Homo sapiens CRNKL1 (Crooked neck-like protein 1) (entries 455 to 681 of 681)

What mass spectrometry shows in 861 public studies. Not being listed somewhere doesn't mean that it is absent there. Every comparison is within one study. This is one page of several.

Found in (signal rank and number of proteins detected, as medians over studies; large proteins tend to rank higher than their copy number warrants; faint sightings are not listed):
• BT40 cells	#2900 of 4600 (1 study)
• HFF-1 cells (Homo sapiens with Human betaherpesvirus 5)	#3000 of 5100 (1 study)
• LPS141 cells	#3400 of 6600 (1 study)
• OKF6/TERT1 cells	#2700 of 4100 (1 study)
• kidney cortex	#3300 of 6200 (1 study)
• MEG-01 cells	#3600 of 7300 (2 studies, 3100 to 4200)
• pancreatic stellate cells	#2800 of 4200 (1 study)
• placenta barrier model	#3600 of 7000 (1 study)
• BeWo b30 cells	#2700 of 4000 (1 study)
• SK-OV-3 cells	#3000 of 4800 (1 study)
• SK-N-SH cells (Homo sapiens with Severe acute respiratory syndrome coronavirus 2)	#2900 of 4600 (1 study)
• neutrophils	#2700 of 4000 (2 studies, 2100 to 3400)
• KGN cells	#2800 of 4100 (1 study)
• kidney tubules	#3100 of 5000 (1 study)
• patient-derived glioblastoma cells	#2800 of 4100 (1 study)
• colorectal tumor	#4000 of 8000 (2 studies, 3600 to 4300)
• BJ-5ta cells	#3600 of 6400 (1 study)
• KM12SM cells	#3600 of 6700 (1 study)
• white matter	#3700 of 6900 (1 study)
• synovial fibroblasts	#3500 of 6000 (1 study)
• endothelial colony forming cells	#4100 of 8300 (1 study)
• bladder cancer cell lines	#3100 of 4900 (1 study)
• skin	#3300 of 5200 (3 studies, 3000 to 3600)
• brain	#3600 of 6300 (1 study)
• choroid plexus organoids	#3600 of 6300 (1 study)
• brain endothelial cells	#4200 of 8500 (1 study)
• NCI-H292 cells	#3500 of 6000 (1 study)
• nasal epithelium ALI culture (Homo sapiens with Severe acute respiratory syndrome coronavirus 2)	#3000 of 4300 (1 study)
• umbilical vein endothelial cells	#3500 of 5900 (3 studies, 3300 to 3500)
• HFF-1 cells	#3800 of 7200 (2 studies, 3300 to 4400)
• nasal epithelium ALI culture	#3000 of 4300 (1 study)
• skeletal muscle	#3200 of 5100 (1 study)
• dentate gyrus	#3200 of 4900 (1 study)
• N/TERT keratinocytes	#3100 of 4700 (1 study)
• pericytes (Homo sapiens with Human immunodeficiency virus 1 with Severe acute respiratory syndrome coronavirus 2)	#3700 of 6500 (1 study)
• hepatocytes	#3300 of 5200 (2 studies, 3200 to 3300)
• DKFZ-BT66 cells	#3400 of 5700 (1 study)
• aortic endothelial cells	#4200 of 8600 (1 study)
• granulosa cells	#3500 of 5700 (1 study)
• pericytes (Homo sapiens with Severe acute respiratory syndrome coronavirus 2)	#3700 of 6500 (1 study)
• liver metastasis	#3900 of 7000 (1 study)
• trophoblast stem cells	#3400 of 5200 (2 studies, 2700 to 4100)
• liver spheroids	#3700 of 5900 (1 study)
• dermal fibroblasts	#3800 of 6200 (4 studies, 3400 to 4500)
• hepatic stellate cells	#3900 of 6400 (1 study)
• bone marrow mesenchymal stromal cells	#3700 of 5800 (1 study)
• colon	#3600 of 5600 (2 studies, 2800 to 4500)
• kidney endothelial cells	#4500 of 8500 (1 study)
• lung endothelial cells	#4500 of 8500 (1 study)
• cardiac endothelial cells	#4500 of 8400 (1 study)
• tonsil	#3500 of 5000 (1 study)
• intestinal organoid monolayers (Homo sapiens with microbial community)	#3900 of 6300 (1 study)
• enteroids	#3900 of 6300 (1 study)
• iPSC-derived dopaminergic neurons	#4600 of 8800 (1 study)
• SCaBER cells	#3600 of 5400 (1 study)
• germinal vesicle oocytes	#3800 of 6000 (1 study)
• iPSC-derived myoblasts	#3800 of 5700 (1 study)
• anterior lens capsule	#3700 of 5500 (1 study)
• DU145 cells	#4000 of 6200 (2 studies, 3700 to 4200)
• liver endothelial cells	#4700 of 8400 (1 study)
• vertebra	#3900 of 5700 (1 study)
• pelvis	#3800 of 5400 (1 study)
• blood outgrowth endothelial cells	#4800 of 8300 (1 study)
• kidney tubulointerstitium	#4400 of 6800 (1 study)
• H460 cells	#4400 of 6500 (1 study)
• prefrontal cortex	#5000 of 8500 (1 study)
• cholangiocytes	#4700 of 7500 (1 study)
• jejunal enterocytes	#4300 of 6200 (1 study)
• skin organoid epidermis	#4600 of 7100 (1 study)
• kidney	#4400 of 6400 (1 study)
• jejunal mucosa	#4500 of 6400 (1 study)
• microglia	#5000 of 7200 (1 study)

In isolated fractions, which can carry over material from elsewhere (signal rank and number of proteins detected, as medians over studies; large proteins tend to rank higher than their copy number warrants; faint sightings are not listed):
• SiHa cells, cytoplasm	#190 of 2200 (1 study)
• HEK293T cells, microsomes	#450 of 6400 (1 study)
• RPE1 cells, chromatin	#450 of 4600 (1 study)
• HEK293 cells, chromatin	#490 of 4500 (1 study)
• Huh7 cells, nucleus	#530 of 4200 (1 study)
• HEK293F cells, nucleus	#640 of 5100 (1 study)
• NCI-H358 tumoroids, extracellular matrix extract	#540 of 2500 (1 study)
• U2OS cells, chromatin	#650 of 3600 (2 studies, 600 to 700)
• HEK293 cells, polysome fractions 9-10	#640 of 2900 (1 study)
• Jurkat cells, extracellular vesicles	#740 of 3600 (1 study)
• U2OS cells, nucleus	#680 of 3100 (1 study)
• HEK293T cells, extracellular vesicles	#870 of 4200 (1 study)
• fibroblasts, nucleus	#1100 of 6600 (1 study)
• HEK293 cells, polysome fractions 11-20	#670 of 2300 (1 study)
• rhabdomyosarcoma cells, membranes	#940 of 4500 (1 study)
• fibroblasts, nucleus (Homo sapiens with Murine respirovirus)	#1200 of 6600 (1 study)
• BEAS-2B cells, nucleus	#880 of 3600 (1 study)
• HCT116 cells, nucleus	#770 of 2700 (1 study)
• HEK293 cells, Sarkosyl-soluble fraction	#880 of 3300 (1 study)
• foreskin fibroblasts, nucleus	#1100 of 4500 (1 study)
• KBM-7 cells, chromatin	#950 of 3200 (1 study)
• HEK293 cells, nucleoplasm	#1200 of 4000 (1 study)
• naive pluripotent stem cells, chromatin	#1400 of 5600 (1 study)
• iPSC-derived cardiac fibroblast matrix, decellularized extracellular matrix	#1500 of 5700 (1 study)
• Huh7 cells, cytoplasm	#1500 of 5700 (1 study)

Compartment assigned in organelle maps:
• nucleus	U2OS cells, NCI-H1568 cells, NCI-H1975 cells, NCI-H2009 cells, NCI-H727 cells, Flp-In 293 cells, HEK293 cells, CFBE41o- cells

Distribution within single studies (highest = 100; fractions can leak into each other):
• biliary tract cancer cell lines 100, upper aerodigestive tract cancer cell lines 66, central nervous system cancer cell lines 61, liver cancer cell lines 61, down to kidney cancer cell lines 41
• MDA-MB-453 cells 100, HCC2157 cells 87, HCC1599 cells 78, MDA-MB-468 cells 67, down to HCC1937 cells 55
• THP-1 cells 100, UT-7 cells 95, ME-1 cells 86, HL-60 cells 85, down to MM6 cells 44
• G-361 cells 100, SK-MEL-3 cells 95, RPMI-7951 cells 85, A375 cells 78, down to SK-MEL-1 cells 33
• HEK293T cells 100, HCT116 cells 85, U2OS cells 73, RPE1 cells 57
• HepG2 cells 100, HuH-6 cells 97, HLF cells 78, HuH-1 cells 74, down to PLC/PRF/5 cells 40
• SK-MEL-147 cells 100, Jurkat cells 86, MCF7 cells 68, NCI-H1975 cells 67, down to K562 cells 34
• MIA PaCa-2 cells 100, Panc 10.05 cells 85, AsPC-1 cells 55, PANC-1 cells 55, down to HPAC cells 35
• HepG2 cells 100, Huh-6 cells 97, HLF cells 78, PH5CM-LTb1 cells 75, down to PLC/PRF/5 cells 40
• fractions of neural stem cells: nucleus 100, whole 30, cytosol 26
• fractions of HEK293T cells: microsomes 100, whole 44, REEP5-positive ER membrane vesicles 44
• fractions of HEK293T cells: microsomes 100, SEC61b-positive ER membrane vesicles 61, whole 36

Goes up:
• human A549 cells; NS1 G184R vs NS1 G184 virus (F103/M106 background): 1.9× (n=6)
• human gingival fibroblasts cultured in vitro; HSV-1 infection 72 h vs 0 h: 1.6× (n=3)
• human HCT116 cells; indisulam (24 h) vs DMSO: 1.5× (n=6)
• human HFF-1 foreskin fibroblasts; HCMV infection (72 h) vs mock, in wild-type cells: 1.6× (n=4)
• human HFF-1 foreskin fibroblasts; HCMV infection (72 h) vs mock, in ZAP knockout cells: 1.5× (n=4)
• human HFFF-TERT fibroblasts; MG132 (from 2 h after infection) vs no MG132, in vaccinia virus infection at 12 h: 1.4× (n=3)
• human induced pluripotent stem cells 201B7 vs human dermal fibroblasts HDF1388 in culture; iPSC 201B7 vs parental dermal fibroblasts: 1.8× (n=3)
• human NGN3-inducible iPSC-derived neurons (NGN3m line) differentiated in culture; day 3 vs day 0 of doxycycline-induced NGN3 differentiation: 1.7× (n=3)
• human NGN3-inducible iPSC-derived neurons (NGN3m line) differentiated in culture; day 5 vs day 0 of doxycycline-induced NGN3 differentiation: 1.6× (n=3)
• human Ff-I01 iPSCs differentiated into hepatocyte-like cells in 2D culture; day 7 of differentiation vs day 0 iPSCs: 1.5× (n=3)
• human Ff-I01 iPSCs differentiated into hepatocyte-like cells in 2D culture; day 9 of differentiation vs day 0 iPSCs: 1.4× (n=3)
• human K029A melanoma cells; chronic BRAF-inhibitor resistant vs parental, both DMSO-treated: 1.5× (n=3)
• liver tissue from patients with hepatocellular carcinoma; hepatocellular carcinoma tumor vs adjacent non-tumor tissue: 3.4× (n=124)
• early-stage non-small cell lung cancer tumours; large cell neuroendocrine carcinoma vs adenocarcinoma: 1.4× (n=10)
• human ReNcell neural stem cells differentiated into neurons; day 18 vs day 0 of neuronal induction, 3D culture: 1.4× (n=2)
• in vitro differentiated human SGBS adipocytes; 10 µM TBBPA vs DMSO (4 days): 1.6× (n=4)
• in vitro differentiated human SGBS adipocytes; 10 µM TCBPA vs DMSO (4 days): 1.7× (n=4)
• human SW620 colorectal adenocarcinoma cells; Pladienolide B (1.5 nM, 48 h) vs untreated: 1.3× (n=3)

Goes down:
• human A549 cells; PR8 virus with NS1 F103/M106 infection vs mock: 1.6× (n=6)
• human A549 lung adenocarcinoma cells pre-treated with interferon alpha; RTCB knockout vs non-targeting control, both pre-treated with interferon alpha: quantified only in NTC control (n=4)
• human A549 lung adenocarcinoma cells; bleomycin (60 ug/mL, 72 h) vs DMSO control: 1.5× (n=5)
• primary B cells isolated from human peripheral blood and cultured; EBV infection (7 days) vs uninfected: 1.5× (n=3)
• primary B cells isolated from human peripheral blood and cultured; EBV infection (14 days) vs uninfected: 1.7× (n=3)
• brain organoids derived from human induced pluripotent stem cells; prototypic OROV BeAn infection vs mock: 1.9× (n=3)
• human HCT116 colorectal cancer cells; CSC-enriched spheroids in serum-free 3D culture vs adherent parental cells in serum-containing medium: 1.6× (n=3)
• human HEK293 cells; COX6B1 knockout vs wild type: 1.9× (n=3)
• human HEK293T cells; DMAC1 knockout vs wild type: 1.5× (n=3)
• CD34-positive hematopoietic stem cells from mobilized peripheral blood of healthy donors, expanded in vitro; 14 days on 3D PDMS scaffolds vs day 0: 1.6× (n=4)
• human HT-1080 fibrosarcoma cells; miR-940 overexpression vs control pre-miR transfection: 1.5× (n=4)
• human HT-1080 cells; PSTK knockout vs wild type: 1.7× (n=5)
• human HT-29 colorectal adenocarcinoma cells; 25 µM mitragynine (24 h) vs DMSO vehicle: 2.1× (n=5)
• human HT-29 colorectal adenocarcinoma cells; 50 µM mitragynine (24 h) vs DMSO vehicle: 2× (n=5)
• human hTERT RPE-1 retinal pigment epithelial cells; ionizing radiation-induced senescence vs proliferating cells: 3.4× (n=4)
• human imBMEP-A immortalized bone marrow erythroid progenitor cells; day 7 vs day 0 of differentiation: 1.9× (n=8)
• NP-40-soluble fraction of human IMR90 lung fibroblasts; replicative senescent vs proliferative: 1.5× (n=4)
• NP-40-soluble fraction of human IMR90 lung fibroblasts; replicative senescent vs proliferative, both ATP-supplemented: 1.5× (n=4)
• proliferative early-passage human IMR90 lung fibroblasts; Inflachromene (5 days) vs untreated: 1.7× (n=3)
• human iPSC-derived cardiomyocytes; day 60 vs day 5 of maturation, wild type: 3.2× (n=3)
• human iPSC-derived endothelial cells vs human induced pluripotent stem cells; iPSC-derived endothelial cells (day 21) vs undifferentiated iPSCs: 2.7× (n=3)
• human KOLF2.1J iPSCs differentiated into neurons in culture; day 28 of neuronal differentiation vs undifferentiated iPSCs: 1.7× (n=5)
• human Ff-I01 iPSCs differentiated into hepatocyte-like cells in 2D culture; day 21 of differentiation vs day 0 iPSCs: 1.5× (n=3)
• NP-40-soluble proteins of human K562 cells; heat shock (0 h recovery) vs mock shock: 1.6× (n=3)
• NP-40-soluble proteins of human K562 cells; heat shock (1 h recovery) vs mock shock: 1.4× (n=3)
• NP-40-soluble proteins of human K562 cells; heat shock (2 h recovery) vs mock shock: 1.6× (n=3)
• NP-40-soluble proteins of human K562 cells; heat shock (3 h recovery) vs mock shock: 1.4× (n=3)
• human LUHMES cells differentiated towards neurons in culture; day 15 of differentiation vs day 0, wild type: 1.9× (n=3)
• laser-microdissected cells from FFPE lymph node tissue of a patient with composite lymphoma; classical Hodgkin lymphoma cells vs germinal centre B cells: 2.2× (n=4, technical repeats)
• cytosolic fraction of human MB135 myoblasts with inducible PABPN1 Ala16; doxycycline-induced expanded PABPN1 (Ala16) vs vehicle: 2× (n=3)
• human MCF7 breast cancer cells; long-term estrogen deprivation vs parental regular medium: 1.5× (n=3)
• human MDA-MB-231 breast cancer cells; palbociclib (7 days) vs DMSO, in serum-containing medium: 2.5× (n=2)
• human MDA-MB-231 breast cancer cells; palbociclib (7 days) vs DMSO, serum-free medium for the last 24 h: 2.2× (n=3)
• human MDA-MB-231 triple-negative breast cancer cells; radioresistant vs parental (radiosensitive): 1.9× (n=3)
• human MM.1S multiple myeloma cells; E14 (1 µM, 18 h) vs DMSO: 1.6× (n=4)
• primary human myotubes differentiated in culture from skeletal muscle myoblasts in serum-free medium; IGF1 supplementation vs none, day 5 of differentiation: 1.8× (n=4)
• primary human myotubes differentiated in culture from skeletal muscle myoblasts in serum-free medium; IGF1 supplementation vs none, day 7 of differentiation: 1.8× (n=4)
• primary human myotubes differentiated in culture from skeletal muscle myoblasts in serum-free medium; IGF1 supplementation vs none, day 8 of differentiation: 1.9× (n=4)
• primary human myotubes differentiated in culture from skeletal muscle myoblasts in serum-free medium; IGF1 supplementation vs none, day 9 of differentiation: 2.1× (n=4); this study has 2 more such comparisons
• pancreatic cells differentiated in vitro from human embryonic stem cell line HUES8; day 59 duct-like organoids vs day 13 pancreatic progenitors: 1.3× (n=3)
• human ReNcell neural stem cells differentiated into neurons; day 18 vs day 0 of neuronal induction, 2D culture: 1.4× (n=2)
• human SH-SY5Y neuroblastoma cells; differentiation for 10 days vs undifferentiated, wild type: 1.7× (n=3)
• human THP-1 cells; Semliki Forest virus infection vs mock: 1.5× (n=4)
• human WI-38 fibroblast cells; aging vs control: 2.5×

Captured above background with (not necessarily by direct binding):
• streptavidin pull-downs of biotinylated proteins from human AD-293 cells transiently expressing BirA* fusions, grown with biotin; BirA*-TLK2 pull-down vs BirA* alone: 6× (n=9)
• immunoprecipitates from cultured human cells carrying a control Renilla sgRNA; DHX15 pull-down vs control IgG: 3.8× (n=3)
• streptavidin pull-downs from human cells expressing miniTurbo-OPTN-GFP; biotin labeling vs no biotin, both after bafilomycin A1 pretreatment: 4.1× (n=4)
• BioID streptavidin pull-downs of BirA*-ARGLU1 from human Flp-In T-REx 293 cells vs streptavidin pull-downs of BirA* control from human Flp-In T-REx 293 cells; BirA*-ARGLU1 pull-down vs BirA* alone, both vehicle-treated: 25× (n=2)
• streptavidin BioID pull-downs from human HEK293 T-REx Flp-In cells; BirA*-FTO pull-down vs NLS-BirA*: 2.2× (n=4)
• streptavidin BioID pull-downs from human HEK293 T-REx Flp-In cells; BirA*-METTL3 (N-terminal) pull-down vs BirA* alone: 2.4× (n=4)
• streptavidin BioID pull-downs from human HEK293 T-REx Flp-In cells; BirA*-METTL3 (N-terminal) pull-down vs NLS-BirA*: 2.3× (n=4)
• BioID proximity-labeling pull-downs from human Flp-In T-REx 293 cells; BirA-ADAR1 p110 vs BirA-GFP, untreated: quantified only in p110 untreated (n=3)
• BioID proximity-labeling pull-downs from human Flp-In T-REx 293 cells; BirA-ADAR1 p110 vs BirA-GFP, both interferon alpha 2a treated: quantified only in p110 IFN (n=3)
• BioID proximity-labeling pull-downs from human Flp-In T-REx 293 cells; BirA-ADAR1 p110 vs BirA-GFP, both poly(I:C) treated: quantified only in p110 poly(I:C) (n=3)
• BioID proximity-labeling pull-downs from human Flp-In T-REx 293 cells; BirA-ADAR1 p110 EAA mutant vs BirA-GFP, untreated: quantified only in p110 EAA untreated (n=3); this study has 2 more such comparisons
• streptavidin pull-downs of biotinylated proteins from human HEK293 Flp-In T-REx cells expressing Myc-UltraID constructs; full-length RNPS1-UltraID vs NLS-UltraID control: 3.9× (n=4)
• streptavidin pull-downs of biotinylated proteins from human HEK293 Flp-In T-REx cells; BioID2-RPA1 pull-down vs parental cells without bait, untreated: quantified only in RPA1 untreated (n=3)
• streptavidin pull-downs from human HEK293 cells; EHMT2-BirA*Flag pull-down vs BirA*Flag alone: 9.5× (n=3)
• streptavidin pull-downs from human HEK293 cells; BirA*Flag-tLT330 pull-down vs BirA*Flag alone: 3.5× (n=3)
• streptavidin pull-downs from human HEK293 cells; tLT330-BirA*Flag pull-down vs BirA*Flag alone: 3× (n=3)
• streptavidin pull-downs of biotinylated proteins from human HEK293T cells; N-terminal BirA-PAX3-FOXO1 proximity labelling vs BirA alone: 2.5× (n=4)
• anti-GFP chromatin pull-downs from human HEK293T cells with doxycycline-induced GFP-tagged protein; ZBTB11-GFP pull-down vs GFP alone: quantified only in ZBTB11-GFP (n=2)
• anti-GFP chromatin pull-downs from human HEK293T cells with doxycycline-induced GFP-tagged protein; ZBTB7A-GFP pull-down vs GFP alone: quantified only in ZBTB7A-GFP (n=2)
• native mononucleosome chromatin immunoprecipitates from human HEK293T cells; VPS72 antibody IP vs GFP antibody IP: 4.8× (n=2)
• anti-GFP pull-downs from human Hs578T breast cancer cells expressing GFP-tagged bait vs anti-GFP pull-downs from human Hs578T breast cancer cells expressing GFP; GFP-SNRPD2 pull-down vs GFP alone: 6.5× (n=4)
• immunoprecipitates from human induced pluripotent stem cells; anti-FUS IP vs anti-Flag control IP, wild-type, arsenite-stressed: quantified only in WT arsenite FUS IP (n=3)
• immunoprecipitates from human JJN3 myeloma cells; anti-DCAF1 pull-down vs IgG pull-down, VPR08 (150)-treated cells: 2× (n=3)
• RIME pull-downs from human LNCaP prostate cancer cells; ARNTL pull-down vs IgG, cells in FBS: 2× (n=4)
• RIME pull-downs from human LNCaP prostate cancer cells; ARNTL pull-down vs IgG, cells treated with enzalutamide for 48 h: 2.1× (n=4)
• co-immunoprecipitations from nuclear fractions of human LNCaP-AR cells; anti-BAF155 pull-down vs rabbit IgG control: quantified only in BAF155 LNCaP-AR (n=2)
• RIME pull-downs from human MCF-7 cells; TRIM24 pull-down vs IgG: 5.9× (n=4)
• RIME pull-downs from human MCF7 cells; anti-ER pull-down vs rabbit IgG, both DMSO-treated: 2.8× (n=4)
• anti-GFP pull-downs from human MDA-MB-231 cells expressing SRSF7-GFP vs anti-GFP pull-downs from human MDA-MB-231 cells expressing GFP; SRSF7-GFP pull-down vs GFP alone, both with DMSO-free untreated cells: 33× (n=4)
• anti-EVI1 immunoprecipitates from nuclear lysates of human MUTZ3 cells vs IgG control immunoprecipitates from nuclear lysates of human MUTZ3 cells; EVI1 IP vs IgG IP, in 4x PLASS control cells: quantified only in EVI1 IP PLASS (n=3)
• pull-downs from nuclear and chromatin lysates of human THP-1 cells; CDK11 pull-down vs rabbit IgG, DMSO-treated cells: quantified only in CDK11 DMSO (n=3)
• BioID proximity-labelled proteins from human T-REx HEK293 cells; NS5 BioID vs negative control: 3.8× (n=4)
• anti-HA pull-downs of the chromatin fraction from human U2OS SPT6-AID cells; HA-RPB3 pull-down vs untagged control pull-down: 2.4× (n=3)
• streptavidin pull-downs from human U2OS cells expressing myc-BirA* constructs; myc-BirA*-TLE1 proximity labelling vs myc-BirA* alone: 2.1× (n=2)
• streptavidin pull-downs from human U2OS cells expressing myc-BirA* constructs; myc-BirA*-TLE3 proximity labelling vs myc-BirA* alone: 2.6× (n=2)
• immunoprecipitates from human U2OS cells; MCL1 pull-down vs control IgG, in control siRNA cells: 3× (n=3)
• immunoprecipitates from human U2OS cells; MCL1 pull-down vs control IgG, in HUWE1 siRNA cells: quantified only in MCL1 IP, HUWE1 knockdown (n=3)
• RIME chromatin pull-downs from human VCaP cells; SUMO2/3 pull-down vs IgG control pull-down, vehicle-treated: 19× (n=3)

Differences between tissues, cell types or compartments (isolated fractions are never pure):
• Homo sapiens; blood outgrowth endothelial cells vs umbilical vein endothelial cells, both untreated: 1.5× lower (n=3)
• Homo sapiens CD4+ T cells; nucleus vs cytosol, resting cells: 8.5× higher (n=3)
• cortical brain tissue of healthy adult humans; isolated cerebral vessels vs bulk cortical tissue: 8.9× higher (n=4)
• Homo sapiens cultured cells; nucleus vs cytoplasm in mock-infected cells: 16× higher (n=4)
• Homo sapiens; fibroblasts vs iPSCs: 1.5× lower (n=3)
• Homo sapiens; foreskin fibroblasts vs HS980 embryonic stem cells: 1.4× lower (n=3)
• Homo sapiens foreskin fibroblasts; nuclear vs cytoplasmic fraction, mock-infected: 14× higher (n=3)
• Homo sapiens HEK293F cells; nuclear fraction vs cytoplasmic fraction: 9.4× higher (n=4)
• human HEK293T cells expressing cleavable epitope-tagged REEP5; microsomes vs cell lysate: 2.2× higher (n=3)
• human HEK293T cells expressing cleavable epitope-tagged SEC61b; microsomes vs cell lysate: 2.3× higher (n=3)
• Homo sapiens; HepG2 cells vs PH5CH hepatocytes: 1.5× higher (n=3)
• Homo sapiens; HUVECs vs iPSCs: 3× lower (n=3)
• Homo sapiens iPSC-derived cortical neurons; neurites vs somata, wild-type ZNF804A: 3.3× lower (n=5)
• Homo sapiens; KURAMOCHI vs OVSAHO cells: 2.6× lower (n=6)
• Homo sapiens; KURAMOCHI vs NIHOVCAR3 cells: 2.4× lower (n=6)
• human neural stem cells; nucleus vs whole cell input: 3.2× higher (n=4)
• human neural stem cells; nucleus vs cytosol: 3.8× higher (n=4)